# Proteins of the smooth muscle layer of an intracranial artery in human Moyamoya disease [1-211 of 422]

Moyamoya disease is a rare, progressive cerebrovascular disorder in which major arteries at the base of the brain gradually narrow and close. Here the smooth muscle layer of an affected intracranial artery wall was cut out of a brain tissue section from one patient by laser capture microdissection and analysed by shotgun proteomics. Vascular smooth muscle cells give the artery its contractile tone and build much of its extracellular matrix.

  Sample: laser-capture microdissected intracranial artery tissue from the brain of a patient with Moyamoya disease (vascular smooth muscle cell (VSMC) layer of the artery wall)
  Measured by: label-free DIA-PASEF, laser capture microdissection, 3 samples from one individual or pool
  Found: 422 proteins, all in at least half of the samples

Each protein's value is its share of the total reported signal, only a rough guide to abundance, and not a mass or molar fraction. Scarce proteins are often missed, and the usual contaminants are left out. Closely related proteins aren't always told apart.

  COL1A2 (Collagen alpha-2(I) chain)  75000 ppm
  COL1A1 (Collagen alpha-1(I) chain)  70000 ppm
  ACTC1/ACTG2 (Actin, alpha cardiac muscle 1)  70000 ppm
  COL3A1 (Collagen alpha-1(III) chain)  40000 ppm
  ACTB/ACTG1/ACTC1/… (Actin, cytoplasmic 1)  37000 ppm
  H4C1 (Histone H4)  36000 ppm
  ACTBL2/ACTB/ACTG1/… (Beta-actin-like protein 2)  20000 ppm
  COL4A2 (Collagen alpha-2(IV) chain)  16000 ppm
  TAGLN (Transgelin)  16000 ppm
  ALB (Albumin)  14000 ppm
  AOC3 (Amine oxidase [copper-containing] 3)  14000 ppm
  UBB/UBC/RPS27A/… (Polyubiquitin-B)  14000 ppm
  H3-7/H3C1/H3-3A/… (Histone H3-7)  13000 ppm
  HBB/HBD (Hemoglobin subunit beta)  13000 ppm
  VIM (Vimentin)  9600 ppm
  S100A6 (Protein S100-A6)  9100 ppm
  HBA1 (Hemoglobin subunit alpha)  8600 ppm
  COL6A3 (Collagen alpha-3(VI) chain)  7900 ppm
  TIMP3 (Metalloproteinase inhibitor 3)  7800 ppm
  DES (Desmin)  7400 ppm
  TXN (Thioredoxin)  7300 ppm
  COL6A2 (Collagen alpha-2(VI) chain)  6900 ppm
  FLNA (Filamin-A)  6700 ppm
  COL6A1 (Collagen alpha-1(VI) chain)  6500 ppm
  H1-4/H1-3/H1-2 (Histone H1.4)  6400 ppm
  COL18A1 (Collagen alpha-1(XVIII) chain)  6100 ppm
  BGN (Biglycan)  6100 ppm
  APCS (Serum amyloid P-component)  6100 ppm
  GAPDH (Glyceraldehyde-3-phosphate dehydrogenase)  5500 ppm
  H2BC1/H2BC17/H2BC3/… (Histone H2B type 1-A)  5300 ppm
  S100A9 (Protein S100-A9)  5300 ppm
  COL5A1 (Collagen alpha-1(V) chain)  5100 ppm
  ATP5F1B (ATP synthase F(1) complex subunit beta, mitochondrial)  5000 ppm
  POTEKP/ACTB/ACTG1 (Putative beta-actin-like protein 3)  5000 ppm
  OGN (Mimecan)  5000 ppm
  MYH11 (Myosin-11)  4900 ppm
  CAT (Catalase)  4900 ppm
  EEF1A2/EEF1A1/EEF1A1P5 (Elongation factor 1-alpha 2)  4800 ppm
  ANXA2/ANXA2P2 (Annexin A2)  4800 ppm
  FN1 (Fibronectin)  4700 ppm
  S100A8 (Protein S100-A8)  4500 ppm
  PRELP (Prolargin)  4400 ppm
  CTSD (Cathepsin D)  4300 ppm
  ANXA5 (Annexin A5)  3800 ppm
  C9 (Complement component C9)  3500 ppm
  LMNA (Prelamin-A/C)  3500 ppm
  SRPX (Sushi repeat-containing protein SRPX)  3400 ppm
  LAMA5 (Laminin subunit alpha-5)  3300 ppm
  BLMH (Bleomycin hydrolase)  3100 ppm
  HAL (Histidine ammonia-lyase)  3000 ppm
  IGHA1/IGHA2 (Immunoglobulin heavy constant alpha 1)  3000 ppm
  LGALS7 (Galectin-7)  3000 ppm
  HSPB1 (Heat shock protein beta-1)  3000 ppm
  LAMB2 (Laminin subunit beta-2)  3000 ppm
  PRDX1 (Peroxiredoxin-1)  3000 ppm
  HSPG2 (Basement membrane-specific heparan sulfate proteoglycan core protein)  3000 ppm
  TGFBI (Transforming growth factor-beta-induced protein ig-h3)  2900 ppm
  PKP1 (Plakophilin-1)  2900 ppm
  FBN1 (Fibrillin-1)  2800 ppm
  APOD (Apolipoprotein D)  2800 ppm
  HTRA1 (Serine protease HTRA1)  2800 ppm
  TUBA4A/TUBA1A (Tubulin alpha-4A chain)  2700 ppm
  CNN1 (Calponin-1)  2600 ppm
  VCL (Vinculin)  2600 ppm
  GSDMA (Gasdermin-A)  2500 ppm
  COL4A1 (Collagen alpha-1(IV) chain)  2500 ppm
  TPM1 (Tropomyosin alpha-1 chain)  2500 ppm
  CAPN1 (Calpain-1 catalytic subunit)  2500 ppm
  ACTN1 (Alpha-actinin-1)  2400 ppm
  LAMC1 (Laminin subunit gamma-1)  2400 ppm
  H2AC4/H2AC11/H2AC7/… (Histone H2A type 1-B/E)  2400 ppm
  GGCT (Gamma-glutamylcyclotransferase)  2300 ppm
  CAVIN1 (Caveolae-associated protein 1)  2300 ppm
  LDHA (L-lactate dehydrogenase A chain)  2300 ppm
  VTN (Vitronectin)  2300 ppm
  COL14A1 (Collagen alpha-1(XIV) chain)  2300 ppm
  PRDX2 (Peroxiredoxin-2)  2200 ppm
  HSPA1A/HSPA1B (Heat shock 70 kDa protein 1A)  2100 ppm
  H2BC17/H2BC3/H2BC21 (Histone H2B type 1-O)  2000 ppm
  NCCRP1 (F-box only protein 50)  1900 ppm
  PFN1 (Profilin-1)  1900 ppm
  H2BC12L (Histone H2B type F-S)  1900 ppm
  FABP5 (Fatty acid-binding protein 5)  1900 ppm
  CKB (Creatine kinase B-type)  1900 ppm
  CLU (Clusterin)  1900 ppm
  MYH9 (Myosin-9)  1800 ppm
  PSMB6 (Proteasome subunit beta type-6)  1800 ppm
  LUM (Lumican)  1800 ppm
  CTSB (Cathepsin B)  1700 ppm
  PKM (Pyruvate kinase PKM)  1700 ppm
  TPM2 (Tropomyosin beta chain)  1700 ppm
  CSRP1 (Cysteine and glycine-rich protein 1)  1700 ppm
  GSN (Gelsolin)  1600 ppm
  MYL9/MYL12B/MYL12A (Myosin regulatory light polypeptide 9)  1600 ppm
  TINAGL1 (Tubulointerstitial nephritis antigen-like)  1600 ppm
  EHD2 (EH domain-containing protein 2)  1500 ppm
  POSTN (Periostin)  1500 ppm
  GGH (Gamma-glutamyl hydrolase)  1500 ppm
  FGB (Fibrinogen beta chain)  1500 ppm
  FHL1 (Four and a half LIM domains protein 1)  1500 ppm
  TUBA1A (Tubulin alpha-1A chain)  1500 ppm
  LGALS1 (Galectin-1)  1500 ppm
  SERPINA12 (Serpin A12)  1500 ppm
  APOE (Apolipoprotein E)  1500 ppm
  HBD (Hemoglobin subunit delta)  1400 ppm
  ASAH1 (Acid ceramidase)  1400 ppm
  H3C1/H3-3A/H3-4/… (Histone H3.1)  1400 ppm
  ATP5F1A (ATP synthase F(1) complex subunit alpha, mitochondrial)  1300 ppm
  A2ML1 (Alpha-2-macroglobulin-like protein 1)  1300 ppm
  PSMA6 (Proteasome subunit alpha type-6)  1300 ppm
  MFAP2 (Microfibrillar-associated protein 2)  1300 ppm
  CAVIN3 (Caveolae-associated protein 3)  1300 ppm
  KRT19 (Keratin, type I cytoskeletal 19)  1300 ppm
  FGG (Fibrinogen gamma chain)  1300 ppm
  CALD1 (Caldesmon)  1200 ppm
  SLC25A4/SLC25A6 (ADP/ATP translocase 1)  1200 ppm
  NID1 (Nidogen-1)  1200 ppm
  ANXA1 (Annexin A1)  1200 ppm
  MYL6 (Myosin light polypeptide 6)  1200 ppm
  AHNAK (Neuroblast differentiation-associated protein AHNAK)  1200 ppm
  H1-0 (Histone H1.0)  1200 ppm
  CAV1 (Caveolin-1)  1200 ppm
  PSMA4 (Proteasome subunit alpha type-4)  1200 ppm
  ENO1 (Alpha-enolase)  1200 ppm
  HSPA5 (Endoplasmic reticulum chaperone BiP)  1200 ppm
  ACTN4 (Alpha-actinin-4)  1200 ppm
  DCN (Decorin)  1200 ppm
  MFAP4 (Microfibril-associated glycoprotein 4)  1100 ppm
  FBLN5 (Fibulin-5)  1100 ppm
  FGA (Fibrinogen alpha chain)  1100 ppm
  ALDOA (Fructose-bisphosphate aldolase A)  1100 ppm
  HSPB6 (Heat shock protein beta-6)  1100 ppm
  IGLC2/IGLC3 (Immunoglobulin lambda constant 2)  1100 ppm
  SORBS2 (Sorbin and SH3 domain-containing protein 2)  1100 ppm
  C3 (Complement C3)  1100 ppm
  TUBB/TUBB4B/TUBB3/… (Tubulin beta chain)  1100 ppm
  SELENBP1 (Methanethiol oxidase)  1100 ppm
  PPIA (Peptidyl-prolyl cis-trans isomerase A)  1100 ppm
  EEF1A1/EEF1A1P5 (Elongation factor 1-alpha 1)  1100 ppm
  DEFA1/DEFA3 (Neutrophil defensin 1)  1100 ppm
  RAP1B/RAP1A (Ras-related protein Rap-1b)  1100 ppm
  LYZ (Lysozyme C)  1100 ppm
  CST6 (Cystatin-M)  1100 ppm
  IGHG1 (Immunoglobulin heavy constant gamma 1)  1000 ppm
  PSMB1 (Proteasome subunit beta type-1)  1000 ppm
  HSPA8 (Heat shock cognate 71 kDa protein)  1000 ppm
  APOA1 (Apolipoprotein A-I)  1000 ppm
  SERPINB7 (Serpin B7)  1000 ppm
  LGALS3 (Galectin-3)  1000 ppm
  IGKC (Immunoglobulin kappa constant)  1000 ppm
  EMILIN1 (EMILIN-1)  990 ppm
  TPM4 (Tropomyosin alpha-4 chain)  990 ppm
  COL8A1 (Collagen alpha-1(VIII) chain)  980 ppm
  ANXA4 (Annexin A4)  960 ppm
  POF1B (Protein POF1B)  960 ppm
  NID2 (Nidogen-2)  960 ppm
  PSMA5 (Proteasome subunit alpha type-5)  950 ppm
  ECM1 (Extracellular matrix protein 1)  950 ppm
  TGM2 (Protein-glutamine gamma-glutamyltransferase 2)  940 ppm
  ANXA6 (Annexin A6)  940 ppm
  TAGLN2 (Transgelin-2)  930 ppm
  PTGDS (Prostaglandin-H2 D-isomerase)  920 ppm
  PIGR (Polymeric immunoglobulin receptor)  910 ppm
  HSPD1 (60 kDa heat shock protein, mitochondrial)  910 ppm
  BCAM (Basal cell adhesion molecule)  910 ppm
  MFGE8 (Lactadherin)  900 ppm
  COL11A1 (Collagen alpha-1(XI) chain)  880 ppm
  CRYAB (Alpha-crystallin B chain)  880 ppm
  AMBP (Protein AMBP)  880 ppm
  TOLLIP (Toll-interacting protein)  880 ppm
  TPI1 (Triosephosphate isomerase)  880 ppm
  TLN1 (Talin-1)  860 ppm
  WDR1 (WD repeat-containing protein 1)  850 ppm
  CPA4 (Carboxypeptidase A4)  840 ppm
  GM2A (Ganglioside GM2 activator)  830 ppm
  ALOXE3 (Hydroperoxide isomerase ALOXE3)  830 ppm
  DSTN (Destrin)  800 ppm
  LPP (Lipoma-preferred partner)  800 ppm
  SERPINA3 (Alpha-1-antichymotrypsin)  790 ppm
  SUSD2 (Sushi domain-containing protein 2)  790 ppm
  ADH1B (All-trans-retinol dehydrogenase [NAD(+)] ADH1B)  780 ppm
  MSN (Moesin)  780 ppm
  PSMA3 (Proteasome subunit alpha type-3)  770 ppm
  YWHAZ (14-3-3 protein zeta/delta)  770 ppm
  PSMB4 (Proteasome subunit beta type-4)  730 ppm
  MYO1C (Unconventional myosin-Ic)  720 ppm
  ITGA5 (Integrin alpha-5)  710 ppm
  EEF2 (Elongation factor 2)  710 ppm
  VWA1 (von Willebrand factor A domain-containing protein 1)  700 ppm
  TPP1 (Tripeptidyl-peptidase 1)  700 ppm
  PSMB5 (Proteasome subunit beta type-5)  700 ppm
  CYB5R3 (NADH-cytochrome b5 reductase 3)  700 ppm
  COL21A1 (Collagen alpha-1(XXI) chain)  690 ppm
  S100A16 (Protein S100-A16)  680 ppm
  HSPE1 (10 kDa heat shock protein, mitochondrial)  670 ppm
  GNB2/GNB1 (Guanine nucleotide-binding protein G(I)/G(S)/G(T) subunit beta-2)  670 ppm
  SERPINA1 (Alpha-1-antitrypsin)  670 ppm
  LMOD1 (Leiomodin-1)  670 ppm
  CPNE3 (Copine-3)  660 ppm
  PLEC (Plectin)  630 ppm
  LDHB (L-lactate dehydrogenase B chain)  620 ppm
  HMGB1P1/HMGB1 (High mobility group protein B1-like 1)  620 ppm
  S100A11 (Protein S100-A11)  590 ppm
  MCAM (Cell surface glycoprotein MUC18)  590 ppm
  MDH1 (Malate dehydrogenase, cytoplasmic)  590 ppm
  TF (Serotransferrin)  580 ppm
  TALDO1 (Transaldolase)  580 ppm
  LAMP1 (Lysosome-associated membrane glycoprotein 1)  580 ppm
  PSMA1 (Proteasome subunit alpha type-1)  570 ppm
  C4B/C4A (Complement C4-B)  570 ppm
  S100A14 (Protein S100-A14)  570 ppm

Fibrillar collagens I and III and actins lead the list, alongside smooth muscle contractile proteins such as transgelin, desmin and myosin-11 and matrix components like collagen VI, biglycan and mimecan. Albumin and haemoglobin chains reflect blood in and around the vessel. The three replicates are technical repeats from a single patient.